Myc target protein 1 (Myct1) in Mus musculus

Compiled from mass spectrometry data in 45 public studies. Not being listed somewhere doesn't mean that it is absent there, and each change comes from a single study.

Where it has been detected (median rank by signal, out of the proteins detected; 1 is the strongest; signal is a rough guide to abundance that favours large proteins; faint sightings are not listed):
lung [#1800 of 6500 (10 studies, middle half 1300 to 3500)]
glomerular endothelial cells [#1500 of 4000 (1 study)]
glomeruli [#3100 of 9700 (1 study)]
adipose tissue [#2700 of 6500 (1 study)]
liver endothelial cells [#2200 of 4100 (1 study)]
bEnd.3 cells [#2600 of 5300 (2 studies, 2000 to 3100)]
cardiomyocytes [#2600 of 5500 (1 study)]
brown adipose tissue [#3000 of 6000 (5 studies, 2100 to 3100)]
subcutaneous adipose tissue [#3800 of 8700 (1 study)]
heart [#3100 of 5700 (6 studies, 2800 to 4100)]
soleus muscle [#2900 of 4900 (2 studies, 2700 to 3000)]
glomerulus [#3400 of 6300 (3 studies, 1000 to 3600)]
visceral adipose tissue [#4200 of 8700 (1 study)]
heart left ventricle [#3300 of 5000 (1 study)]
liver sinusoidal endothelial cells [#3700 of 6500 (1 study)]
liver [#4700 of 7900 (4 studies, 3100 to 5000)]
colon [#5900 of 8800 (1 study)]

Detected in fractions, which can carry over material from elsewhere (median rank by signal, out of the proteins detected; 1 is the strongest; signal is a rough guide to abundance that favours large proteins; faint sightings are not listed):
brain endothelial cells, extracellular vesicles [#220 of 4900 (1 study)]
dermal microvascular endothelial cells, extracellular vesicles [#880 of 3300 (1 study)]

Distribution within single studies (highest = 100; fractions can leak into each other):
glomerular endothelial cells 100, mesangial cells 15

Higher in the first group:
Compound 27 Elovl1 inhibitor (5 days) vs vehicle, in cytoplasmic fraction of bone marrow cells from INR leukemic mice co-cultured with bone marrow endothelial cells: 1.5-fold (n=3)
Compound 27 Elovl1 inhibitor (7 days) vs vehicle, in membrane fraction of bone marrow cells from INR leukemic mice co-cultured with bone marrow endothelial cells: 2.2-fold (n=3)
high-fat diet vs normal chow diet, in interscapular brown adipose tissue of mice: 1.3-fold (n=4)
pirfenidone vs vehicle in Nedd4-2 conditional knockout mice, in lungs of adult mice with doxycycline-inducible Nedd4-2 deletion in lung epithelial cells and littermate controls: 1.7-fold (n=8)
chronic hypoxia vs standard chow diet (normoxia), in right ventricle of adult mice: 2.6-fold (n=4)

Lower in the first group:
Nedd4-2 conditional knockout vs control, both on vehicle food, in lungs of adult mice with doxycycline-inducible Nedd4-2 deletion in lung epithelial cells and littermate controls: 1.9-fold (n=8)
bleomycin vs saline, in Vcan heterozygous mice, in lung tissue of mice: 1.8-fold (n=3)
bleomycin (21 days) vs PBS, in wild type, in lung of adult C57BL/6J mice: 1.5-fold (n=3)
24 h 2D culture of primary hepatocytes vs whole liver, in primary hepatocytes isolated from liver of adult male C57BL/6NTac mice and 2D-cultured vs liver of adult male C57BL/6NTac mice: quantified only in Liver (n=8)
Pkp2 conditional knockout vs control, in right ventricle of mice: 1.3-fold (n=5)

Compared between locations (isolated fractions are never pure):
lung vs liver, ZT7, in Mus musculus nuclear extract: quantified only in Lung ZT7 (n=3)
mesangial cells vs endothelial cells, in Mus musculus: 6.5-fold lower (n=5)
podocytes vs endothelial cells, in Mus musculus: quantified only in endothelial (n=5)

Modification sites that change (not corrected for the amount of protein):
S90 phosphorylation (Q8R411): JAK2 V617F vs wild-type JAK2, both untreated, in mouse Ba/F3 pro-B cells expressing JAK2: quantified only in V617F untreated (n=4)